Tc00.1047053509567.40 (Nuclear transport factor 2), Trypanosoma cruzi [Q4CZU2]

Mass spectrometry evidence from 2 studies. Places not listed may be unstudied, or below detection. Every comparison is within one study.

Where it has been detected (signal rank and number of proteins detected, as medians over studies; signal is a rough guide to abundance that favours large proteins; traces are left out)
- epimastigotes — rank 310 of 7500 (1 study)
- amastigotes — rank 260 of 4700 (1 study)
- trypomastigotes — rank 340 of 3400 (1 study)
- cultured cells — rank 670 of 1900 (1 study)
- cultured cells — rank 900 of 1900 (1 study)